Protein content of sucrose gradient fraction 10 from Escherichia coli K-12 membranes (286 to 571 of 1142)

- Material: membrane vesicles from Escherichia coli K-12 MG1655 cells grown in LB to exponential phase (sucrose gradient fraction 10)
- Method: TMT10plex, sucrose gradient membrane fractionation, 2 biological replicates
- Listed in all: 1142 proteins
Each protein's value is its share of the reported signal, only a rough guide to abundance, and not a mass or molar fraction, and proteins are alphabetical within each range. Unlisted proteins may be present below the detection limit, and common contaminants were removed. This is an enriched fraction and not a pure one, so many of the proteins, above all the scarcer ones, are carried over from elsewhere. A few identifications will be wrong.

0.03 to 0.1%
- Lactaldehyde dehydrogenase (aldA)
- Aerobic respiration control protein ArcA (arcA) [known location: cytoplasm]
- Phospho-2-dehydro-3-deoxyheptonate aldolase, Phe-sensitive (aroG)
- Phospho-2-dehydro-3-deoxyheptonate aldolase, Trp-sensitive (aroH)
- Asparagine synthetase B [glutamine-hydrolyzing] (asnB)
- Aspartate ammonia-lyase (aspA)
- Aspartate--tRNA ligase (aspS) [known location: cytoplasm]
- Valine--pyruvate aminotransferase (avtA) [known location: cytoplasm]
- Outer membrane protein assembly factor BamE (bamE) [known location: cell outer membrane]
- Curved DNA-binding protein (cbpA) [known location: cytoplasm and nucleoid]
- Coenzyme A biosynthesis bifunctional protein CoaBC (coaBC)
- Adenylate cyclase (cyaA) [known location: cytoplasm]
- HTH-type transcriptional regulator CysB (cysB) [known location: cytoplasm]
- Phosphopentomutase (deoB) [known location: cytoplasm]
- DNA polymerase III subunit tau (dnaX)
- 3-oxoacyl-[acyl-carrier-protein] synthase 1 (fabB) [known location: cytoplasm]
- Fructose-1,6-bisphosphatase class 1 (fbp) [known location: cytoplasm]
- FKBP-type peptidyl-prolyl cis-trans isomerase FkpA (fkpA) [known location: periplasm]
- Fumarate and nitrate reduction regulatory protein (fnr) [known location: cytoplasm]
- PTS system galactitol-specific EIIA component (gatA) [known location: cytoplasm]
- Putative polysaccharide export protein GfcE (gfcE) [known location: cell outer membrane]
- UDP-galactopyranose mutase (glf)
- Bifunctional uridylyltransferase/uridylyl-removing enzyme (glnD)
- DNA-binding transcriptional regulator NtrC (glnG) [known location: cytoplasm]
- Glutamine--tRNA ligase (glnS) [known location: cytoplasm]
- Fructose-1,6-bisphosphatase 1 class 2 (glpX) [known location: cytoplasm]
- Glutathione import ATP-binding protein GsiA (gsiA) [known location: cell inner membrane]
- DNA helicase IV (helD)
- GTPase HflX (hflX) [known location: cytoplasm]
- Type I restriction enzyme EcoKI endonuclease subunit (hsdR)
- Type I restriction enzyme EcoKI specificity subunit (hsdS)
- L-threonine dehydratase biosynthetic IlvA (ilvA)
- Farnesyl diphosphate synthase (ispA) [known location: cytoplasm]
- 2-dehydro-3-deoxy-D-gluconate 5-dehydrogenase (kduD)
- Lipopolysaccharide export system protein LptA (lptA) [known location: periplasm]
- Leucine-responsive regulatory protein (lrp)
- Lysine--tRNA ligase, heat inducible (lysU) [known location: cytoplasm]
- NADP-dependent malic enzyme (maeB)
- Maltose operon periplasmic protein (malM) [known location: periplasm]
- tRNA-2-methylthio-N(6)-dimethylallyladenosine synthase (miaB) [known location: cytoplasm]
- tRNA modification GTPase MnmE (mnmE) [known location: cytoplasm]
- Lipid II flippase MurJ (murJ) [known location: cell inner membrane]
- N-acetylneuraminate lyase (nanA) [known location: cytoplasm]
- Periplasmic nitrate reductase (napA) [known location: periplasm]
- Putative outer membrane porin protein NmpC (nmpC) [known location: cell outer membrane]
- Transcription termination/antitermination protein NusA (nusA) [known location: cytoplasm]
- Trehalose-6-phosphate synthase (otsA)
- Peptidase B (pepB) [known location: cytoplasm]
- Pyruvate formate-lyase 1-activating enzyme (pflA) [known location: cytoplasm]
- Glucose-6-phosphate isomerase (pgi) [known location: cytoplasm]
- Bifunctional chorismate mutase/prephenate dehydratase (pheA) [known location: cytoplasm]
- Phosphate-specific transport system accessory protein PhoU (phoU) [known location: cytoplasm]
- Inhibitor of g-type lysozyme (pliG) [known location: periplasm]
- Metalloprotease PmbA (pmbA) [known location: cytoplasm]
- Nicotinate phosphoribosyltransferase (pncB)
- Intermembrane transport lipoprotein PqiC (pqiC) [known location: cell outer membrane]
- NAD-dependent dihydropyrimidine dehydrogenase subunit PreA (preA)
- NAD-dependent dihydropyrimidine dehydrogenase subunit PreT (preT)
- Peptide chain release factor RF2 (prfB) [known location: cytoplasm]
- RNA chaperone ProQ (proQ) [known location: cytoplasm]
- Pyruvate kinase II (pykA)
- Pyruvate kinase I (pykF)
- Regulatory ATPase RavA (ravA) [known location: cytoplasm and cell inner membrane]
- ATP-dependent DNA helicase Rep (rep)
- Glucose-1-phosphate thymidylyltransferase 1 (rfbA)
- dTDP-glucose 4,6-dehydratase 1 (rfbB)
- ATP-dependent RNA helicase RhlE (rhlE) [known location: cytoplasm]
- Bifunctional riboflavin kinase/FMN adenylyltransferase (ribF)
- Exoribonuclease 2 (rnb) [known location: cytoplasm]
- Large ribosomal subunit protein bL32 (rpmF)
- Large ribosomal subunit protein bL33 (rpmG)
- Small ribosomal subunit protein uS19 (rpsS)
- Selenide, water dikinase (selD)
- SsrA-binding protein (smpB) [known location: cytoplasm]
- Sorbitol-6-phosphate 2-dehydrogenase (srlD)
- Succinate--CoA ligase [ADP-forming] subunit beta (sucC)
- Succinate--CoA ligase [ADP-forming] subunit alpha (sucD)
- Chaperone SurA (surA) [known location: periplasm]
- Transaldolase B (talB) [known location: cytoplasm]
- tRNA sulfurtransferase (thiI) [known location: cytoplasm]
- tRNA uridine(34) hydroxylase (trhO)
- tRNA hydroxylation protein P (trhP)
- tRNA (cytidine/uridine-2'-O-)-methyltransferase TrmJ (trmJ) [known location: cytoplasm]
- Tryptophan synthase beta chain (trpB)
- Tryptophan--tRNA ligase (trpS) [known location: cytoplasm]
- T-protein (tyrA) [known location: cytoplasm]
- HTH-type transcriptional regulatory protein TyrR (tyrR) [known location: cytoplasm]
- Tyrosine--tRNA ligase (tyrS) [known location: cytoplasm]
- Putative uric acid sigma-54-dependent transcriptional regulator UacR (uacR)
- UvrABC system protein A (uvrA) [known location: cytoplasm]
- Exodeoxyribonuclease 7 large subunit (xseA) [known location: cytoplasm]
- Uncharacterized lipoprotein YafT (yafT) [known location: cell membrane]
- Uncharacterized lipoprotein YajI (yajI) [known location: cell membrane]
- PhoH-like protein (ybeZ) [known location: cytoplasm]
- Probable L,D-transpeptidase YbiS (ybiS) [known location: periplasm]
- Ribosome-binding ATPase YchF (ychF)
- NADP-dependent 3-hydroxy acid dehydrogenase YdfG (ydfG)
- Uncharacterized protein YdiY (ydiY)
- Uncharacterized protein YegR (yegR)
- Dye-decolorizing peroxidase YfeX (yfeX) [known location: cytoplasm]
- Uncharacterized protein YfhG (yfhG)
- Putative lipoprotein YfiB (yfiB) [known location: cell membrane]
- Uncharacterized protein YfjW (yfjW) [known location: cell membrane]
- UPF0313 protein YgiQ (ygiQ)
- Uncharacterized oxidoreductase YgjR (ygjR)
- Uncharacterized protein YheO (yheO)
- Uncharacterized protein YjeI (yjeI)
- Uncharacterized protein YjgR (yjgR)
- Cell division protein ZipA (zipA) [known location: cell inner membrane]

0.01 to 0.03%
- L-amino acid N-acetyltransferase AaaT (aaaT)
- Probable acrylyl-CoA reductase AcuI (acuI) [known location: cytoplasm]
- Adenine deaminase (ade)
- Aldehyde dehydrogenase B (aldB)
- N-acetylmuramoyl-L-alanine amidase AmiA (amiA) [known location: periplasm]
- D-alanyl-D-alanine-carboxypeptidase/endopeptidase AmpH (ampH) [known location: cell inner membrane]
- Arginine--tRNA ligase (argS) [known location: cytoplasm]
- 3-dehydroquinate synthase (aroB) [known location: cytoplasm]
- Aspartate aminotransferase (aspC) [known location: cytoplasm]
- Beta-barrel assembly-enhancing protease (bepA) [known location: periplasm]
- Periplasmic beta-glucosidase (bglX) [known location: periplasm]
- Bifunctional ligase/repressor BirA (birA)
- Transcriptional regulatory protein BtsR (btsR)
- Carboxy-S-adenosyl-L-methionine synthase (cmoA)
- Transcriptional regulatory protein CpxR (cpxR) [known location: cytoplasm]
- Stationary phase-inducible protein CsiE (csiE)
- Cold shock-like protein CspE (cspE) [known location: cytoplasm]
- HTH-type transcriptional repressor CsqR (csqR)
- Transcriptional regulatory protein CusR (cusR) [known location: cytoplasm]
- Siroheme synthase (cysG)
- Cysteine--tRNA ligase (cysS) [known location: cytoplasm]
- 2,3,4,5-tetrahydropyridine-2,6-dicarboxylate N-succinyltransferase (dapD) [known location: cytoplasm]
- D-alanine--D-alanine ligase A (ddlA) [known location: cytoplasm]
- Deoxyribose-phosphate aldolase (deoC) [known location: cytoplasm]
- Purine nucleoside phosphorylase DeoD-type (deoD)
- PEP-dependent dihydroxyacetone kinase, phosphoryl donor subunit DhaM (dhaM)
- DNA primase (dnaG)
- Dipeptide-binding protein (dppA) [known location: periplasm]
- Dipeptide and tripeptide permease B (dtpB) [known location: cell inner membrane]
- D-erythrose-4-phosphate dehydrogenase (epd) [known location: cytoplasm]
- Probable L,D-transpeptidase ErfK/SrfK (erfK) [known location: periplasm]
- 3-oxoacyl-[acyl-carrier-protein] synthase 2 (fabF)
- Beta-ketoacyl-[acyl-carrier-protein] synthase III (fabH) [known location: cytoplasm]
- Probable acyltransferase FabY (fabY)
- Fatty acid oxidation complex subunit alpha (fadB)
- Fatty acid metabolism regulator protein (fadR) [known location: cytoplasm]
- Formate dehydrogenase, nitrate-inducible, cytochrome b556(Fdn) subunit (fdnI) [known location: cell inner membrane]
- Hydroxamate siderophore receptor FhuE (fhuE) [known location: cell outer membrane]
- Flagellar L-ring protein (flgH) [known location: cell outer membrane and bacterial flagellum basal body]
- Flagellar motor switch protein FliM (fliM) [known location: cell inner membrane and bacterial flagellum basal body]
- Dihydrofolate synthase/folylpolyglutamate synthase (folC)
- NAD(P)H-flavin reductase (fre)
- Ribosome-recycling factor (frr) [known location: cytoplasm]
- Esterase FrsA (frsA)
- Glycine dehydrogenase (decarboxylating) (gcvP)
- Uncharacterized lipoprotein GfcD (gfcD) [known location: cell membrane]
- Glycogen phosphorylase (glgP)
- Bifunctional protein GlmU (glmU) [known location: cytoplasm]
- Sensory histidine kinase/phosphatase NtrB (glnL) [known location: cytoplasm]
- Anaerobic glycerol-3-phosphate dehydrogenase subunit B (glpB) [known location: cell inner membrane]
- Glycerophosphodiester phosphodiesterase, periplasmic (glpQ) [known location: periplasm]
- Transcriptional regulatory protein GlrR (glrR) [known location: cytoplasm]
- Serine hydroxymethyltransferase (glyA) [known location: cytoplasm]
- 2,3-bisphosphoglycerate-dependent phosphoglycerate mutase (gpmA)
- Probable phosphoglycerate mutase GpmB (gpmB)
- Bifunctional glutathionylspermidine synthetase/amidase (gss)
- GMP reductase (guaC)
- Oxygen-independent coproporphyrinogen III oxidase (hemN) [known location: cytoplasm]
- Heme chaperone HemW (hemW) [known location: cytoplasm]
- HTH-type transcriptional regulator HexR (hexR)
- RNA-binding protein Hfq (hfq) [known location: cytoplasm]
- ATP phosphoribosyltransferase (hisG) [known location: cytoplasm]
- DNA polymerase III subunit delta' (holB)
- Hypoxanthine phosphoribosyltransferase (hpt) [known location: cytoplasm]
- Probable Ni/Fe-hydrogenase 2 b-type cytochrome subunit (hybB) [known location: cell inner membrane]
- Integration host factor subunit alpha (ihfA) [known location: cytoplasm and nucleoid]
- Transposase InsH for insertion sequence element IS5A (insH1)
- Prophage integrase IntA (intA)
- 4-hydroxy-3-methylbut-2-enyl diphosphate reductase (ispH)
- Inhibitor of vertebrate lysozyme (ivy) [known location: periplasm]
- 2-amino-3-ketobutyrate coenzyme A ligase (kbl)
- 2-dehydro-3-deoxygluconokinase (kdgK)
- 2-dehydro-3-deoxyphosphooctonate aldolase (kdsA) [known location: cytoplasm]
- LPS-assembly lipoprotein LptM (lptM) [known location: cell outer membrane]
- UDP-3-O-acyl-N-acetylglucosamine deacetylase (lpxC)
- Transcriptional regulator LsrR (lsrR) [known location: cytoplasm]
- NAD-dependent malic enzyme (maeA)
- 4-alpha-glucanotransferase (malQ) [known location: cytoplasm]
- Methionine aminopeptidase (map)
- Type IV methyl-directed restriction enzyme EcoKMcrB subunit (mcrB)
- Murein DD-endopeptidase MepS/Murein LD-carboxypeptidase (mepS) [known location: cell outer membrane]
- Methionine synthase (metH)
- Intermembrane phospholipid transport system binding protein MlaC (mlaC) [known location: periplasm]
- Membrane-bound lysozyme inhibitor of C-type lysozyme (mliC) [known location: cell outer membrane]
- GTP 3',8-cyclase (moaA)
- ABC transporter ATP-binding protein ModF (modF) [known location: cell inner membrane]
- UDP-N-acetylglucosamine 1-carboxyvinyltransferase (murA) [known location: cytoplasm]
- UDP-N-acetylmuramoyl-L-alanyl-D-glutamate--2,6-diaminopimelate ligase (murE) [known location: cytoplasm]
- DNA mismatch repair protein MutL (mutL)
- Nicotinate-nucleotide pyrophosphorylase [carboxylating] (nadC)
- Ribonucleotide monophosphatase NagD (nagD)
- Nitrate/nitrite response regulator protein NarL (narL)
- Probable endopeptidase NlpC (nlpC) [known location: cell membrane]
- Cytochrome c-552 (nrfA) [known location: periplasm]
- 3-methyl-2-oxobutanoate hydroxymethyltransferase (panB) [known location: cytoplasm]
- Pantothenate synthetase (panC) [known location: cytoplasm]
- D-alanyl-D-alanine endopeptidase (pbpG) [known location: periplasm]
- Phosphoenolpyruvate carboxykinase (ATP) (pckA) [known location: cytoplasm]
- Probable cyclic di-GMP phosphodiesterase PdeC (pdeC) [known location: cell inner membrane]
- Pyridoxine/pyridoxamine 5'-phosphate oxidase (pdxH)
- Aminopeptidase N (pepN) [known location: cell inner membrane]
- ATP-dependent 6-phosphofructokinase isozyme 1 (pfkA) [known location: cytoplasm]
- Phosphoglucomutase (pgm) [known location: cytoplasm]
- Phenylalanine--tRNA ligase alpha subunit (pheS) [known location: cytoplasm]
- Pyruvate dehydrogenase [ubiquinone] (poxB) [known location: cell inner membrane]
- Exopolyphosphatase (ppx) [known location: cell membrane]
- Oligopeptidase A (prlC)
- Peptidyl-tRNA hydrolase (pth) [known location: cytoplasm]
- Phosphoribosylformylglycinamidine cyclo-ligase (purM) [known location: cytoplasm]
- Formate-dependent phosphoribosylglycinamide formyltransferase (purT)
- S-adenosylmethionine:tRNA ribosyltransferase-isomerase (queA) [known location: cytoplasm]
- DNA repair protein RadA (radA)
- RNase adapter protein RapZ (rapZ)
- Replication-associated recombination protein A (rarA)
- Ribosome association toxin RatA (ratA)
- dTDP-4-dehydrorhamnose reductase (rfbD)
- 23S rRNA 5-hydroxycytidine C2501 synthase (rlhA)
- Ribosomal RNA large subunit methyltransferase E (rlmE) [known location: cytoplasm]
- Ribosomal RNA large subunit methyltransferase J (rlmJ)
- Ribonuclease 3 (rnc) [known location: cytoplasm]
- Ribonuclease P protein component (rnpA)
- Right origin-binding protein (rob)
- Truncated inactive ribonuclease PH (rph)
- Ribosomal RNA small subunit methyltransferase H (rsmH) [known location: cytoplasm]
- Transcriptional regulatory protein RstA (rstA) [known location: cytoplasm]
- Putrescine export system permease protein SapB (sapB) [known location: cell inner membrane]
- Putrescine export system permease protein SapC (sapC) [known location: cell inner membrane]
- Nuclease SbcCD subunit C (sbcC)
- Selenocysteine-specific elongation factor (selB) [known location: cytoplasm]
- D-3-phosphoglycerate dehydrogenase (serA)
- Phosphoserine phosphatase (serB)
- Soluble lytic murein transglycosylase (slt) [known location: periplasm]
- Superoxide dismutase [Mn] (sodA)
- Spermidine N(1)-acetyltransferase (speG) [known location: cytoplasm]
- Bifunctional (p)ppGpp synthase/hydrolase SpoT (spoT) [known location: cytoplasm]
- tRNA threonylcarbamoyladenosine dehydratase (tcdA) [known location: membrane]
- HTH-type transcriptional regulator TdcA (tdcA)
- Propionate kinase (tdcD)
- L-threonine 3-dehydrogenase (tdh) [known location: cytoplasm]
- Tellurite methyltransferase (tehB) [known location: cytoplasm]
- Threonine synthase (thrC)
- Thymidylate synthase (thyA) [known location: cytoplasm]
- Transketolase 1 (tktA)
- Thymidylate kinase (tmk)
- Trehalose-6-phosphate hydrolase (treC) [known location: cytoplasm]
- Methyl-accepting chemotaxis protein I (tsr) [known location: cell inner membrane]
- Ubiquinone biosynthesis accessory factor UbiK (ubiK) [known location: cytoplasm]
- Uridine kinase (udk) [known location: cytoplasm]
- Uridine phosphorylase (udp) [known location: cytoplasm]
- Membrane-associated protein UidC (uidC) [known location: cell outer membrane]
- DNA helicase II (uvrD)
- Response regulator UvrY (uvrY) [known location: cytoplasm]
- Regulatory protein ViaA (viaA) [known location: cytoplasm and cell inner membrane]
- NAD(P)H dehydrogenase (quinone) (wrbA)
- Exodeoxyribonuclease 7 small subunit (xseB) [known location: cytoplasm]
- 1-deoxyxylulose-5-phosphate synthase YajO (yajO)
- Putative gluconeogenesis factor (ybhK) [known location: cytoplasm]
- Uncharacterized protein YbjS (ybjS)
- Metalloprotease YcaL (ycaL) [known location: cell inner membrane]
- Uncharacterized protein YcfL (ycfL)
- UPF0227 protein YcfP (ycfP)
- Uncharacterized protein YchO (ychO) [known location: periplasm]
- Uncharacterized protein YciO (yciO)
- Ras-like GTPase YcjX (ycjX)
- Uncharacterized sulfatase YdeN (ydeN)
- Putative outer membrane protein YedS (yedS) [known location: cell outer membrane]
- Zinc chaperone YeiR (yeiR)
- Nucleoid-associated protein YejK (yejK) [known location: cytoplasm and nucleoid]
- NMN amidohydrolase-like protein YfaY (yfaY)
- Uncharacterized lipoprotein YgdI (ygdI) [known location: cell membrane]
- Lipoprotein YghG (yghG) [known location: cell outer membrane]
- Inorganic triphosphatase (ygiF)
- UTP pyrophosphatase (ygjP)
- RNA-binding protein YhbY (yhbY) [known location: cytoplasm]
- Uncharacterized protein YidQ (yidQ)
- Zinc chaperone YjiA (yjiA)
- Probable L,D-transpeptidase YnhG (ynhG) [known location: periplasm]